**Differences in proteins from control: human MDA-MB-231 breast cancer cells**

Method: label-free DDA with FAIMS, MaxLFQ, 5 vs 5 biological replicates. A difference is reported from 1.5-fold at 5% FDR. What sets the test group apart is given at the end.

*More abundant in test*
Gene	Fold change	Replicates agreeing	q
CENPF	3.4×	5/5	0.0005
KIF20B	3.2×	5/5	0.001
RRM2	2.9×	5/5	3e-05
TACC3	2.7×	5/5	8e-05
CCNB1	2.6×	5/5	2e-05
SPAG5	2.6×	5/5	0.0003
TK1	2.4×	5/5	7e-07
KIF22	2.3×	5/5	0.0002
SHCBP1	2.3×	5/5	7e-05
TOP2A	2.2×	5/5	2e-06
CDCA5	2.2×	5/5	9e-05
UBE2S	2.2×	5/5	7e-05
AURKA	2.2×	5/5	3e-05
KIF11	2.1×	5/5	5e-06
INCENP	2.1×	5/5	0.0006
DIAPH3	2.1×	5/5	0.0009
NUSAP1	2×	5/5	0.0001
PRR11	2×	5/5	4e-05
ECT2	2×	5/5	0.002
PRC1	1.9×	5/5	3e-05
SPDL1	1.9×	5/5	0.0002
PBK	1.9×	5/5	3e-05
ANLN	1.8×	5/5	5e-06
ESPL1	1.8×	5/5	0.002
AURKB	1.8×	5/5	0.0006
KIFC1	1.8×	5/5	0.0008
HELLS	1.8×	5/5	0.007
CDCA8	1.8×	5/5	0.004
KIF20A	1.7×	5/5	0.0002
SMTN	1.7×	5/5	0.001
TTK	1.7×	5/5	0.003
TOP3A	1.7×	5/5	0.0006
KDM2A	1.7×	5/5	0.005
KNSTRN	1.7×	5/5	0.0007
TPX2	1.7×	5/5	4e-05
UHRF1	1.6×	5/5	9e-05
KEAP1	1.6×	5/5	0.001
NCAPH2	1.6×	5/5	0.0009
GEMIN4	1.6×	5/5	0.0002
NCAPG2	1.6×	5/5	9e-05
BUB1B	1.6×	5/5	0.002
CAPN7	1.6×	5/5	0.0007
CCNB2	1.6×	5/5	0.008
PRIM1	1.6×	5/5	0.0001
ATAD2	1.6×	5/5	0.003
UTP4	1.6×	5/5	0.0007
CDCA2	1.6×	5/5	0.004
POLR3C	1.6×	5/5	0.0008
MOCS2	1.6×	3/3	0.02
CCNL2	1.6×	5/5	0.004
MAP7D3	1.6×	5/5	0.001
RBL1	1.6×	5/5	0.002
KPNA2	1.6×	5/5	3e-05
KIF23	1.5×	5/5	0.0004
DHX38	1.5×	5/5	0.005
NT5C3A	1.5×	5/5	0.008
KIF2C	1.5×	5/5	7e-05
RIF1	1.5×	5/5	0.005
EED	1.5×	5/5	0.0001
ANAPC7	1.5×	5/5	0.0001
CHAF1A	1.5×	5/5	0.02

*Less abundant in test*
Gene	Fold change	Replicates agreeing	q
CST4/CST2	3.4×	3/3	5e-05
LAMA5	3.1×	4/4	0.02
NDRG1	2.9×	5/5	0.0002
CSPG4	2.7×	5/5	0.003
SLC38A2	2.5×	3/3	0.0006
PPL	2.3×	5/5	0.01
ASNS	2.2×	5/5	5e-06
TXNIP	2.2×	5/5	0.002
H6PD	2.1×	4/4	0.0004
ICAM1	2.1×	3/3	0.0001
PDCD4	2×	3/3	3e-05
ACSF2	2×	2/2	0.0008
MACROD1	2×	2/2	0.0001
FYCO1	2×	5/5	0.01
TACSTD2	2×	5/5	0.0002
FASN	2×	5/5	3e-05
GLRX	1.9×	2/2	0.009
CTH	1.9×	5/5	4e-05
AGRN	1.9×	4/4	0.03
L1CAM	1.9×	5/5	0.0008
HMGCS1	1.8×	4/4	0.0002
MARCKSL1	1.8×	5/5	0.0006
UGCG	1.8×	3/3	0.0009
S100A10	1.8×	5/5	0.02
PSPH	1.8×	5/5	2e-05
IDH1	1.8×	5/5	8e-05
PSAP	1.7×	5/5	0.0002
PCK2	1.7×	4/4	7e-05
SLC2A3/SLC2A14	1.7×	2/2	0.02
IDI1	1.7×	5/5	0.0004
DOCK9	1.7×	5/5	0.001
AKR1C3	1.7×	4/4	0.008
ABRACL	1.7×	5/5	0.01
CD9	1.7×	5/5	0.001
CLIC6	1.6×	4/4	0.001
MAPK3	1.6×	2/2	0.004
DHCR7	1.6×	5/5	0.0003
GPX1	1.6×	5/5	9e-05
ZFP36L1	1.6×	2/2	0.005
DBI	1.6×	4/4	0.009
MMP14	1.6×	5/5	0.002
IDH2	1.6×	4/4	0.002
CST3	1.6×	4/4	9e-05
ACSS2	1.6×	5/5	0.0004
PLAT	1.6×	5/5	0.004
MVP	1.6×	5/5	3e-05
S100A2	1.6×	5/5	0.02
EML2	1.6×	5/5	0.0008
ERRFI1	1.6×	4/4	0.002
PRDX5	1.6×	5/5	0.0008
ARRB1	1.6×	4/4	0.002
PHYHD1	1.6×	5/5	0.002
PBXIP1	1.5×	2/2	0.01
SPANXB1	1.5×	5/5	0.003
TBXAS1	1.5×	4/4	0.003
S100A4	1.5×	5/5	0.0009
VAT1	1.5×	5/5	0.0003
LDLR	1.5×	5/5	0.002
NPC2	1.5×	5/5	0.002
LGALS3	1.5×	5/5	0.002
RAB5B	1.5×	5/5	0.005
S100A16	1.5×	4/4	0.004

The comparison: CX-5461 (18 h) vs untreated. MDA-MB-231 triple-negative breast cancer cells were treated for 18 hours with 700 nM CX-5461 or left untreated. CX-5461 was introduced as a selective RNA polymerase I inhibitor. It also stabilises G-quadruplex DNA and traps topoisomerase II, which causes DNA damage and can arrest cells in the cell cycle. In this study its proteome response pointed to inhibition of cell division rather than of ribosome biogenesis.

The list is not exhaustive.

Proteins of mitosis and cytokinesis rise together, including cyclins B1 and B2, aurora kinases A and B, TOP2A, KIF11, PRC1, anillin and the chromosomal passenger proteins INCENP and borealin. This pattern fits an accumulation of cells in G2/M rather than a loss of nucleolar factors. Decreases include amino acid, sterol and fatty acid synthesis enzymes such as ASNS, PSPH, HMGCS1 and FASN.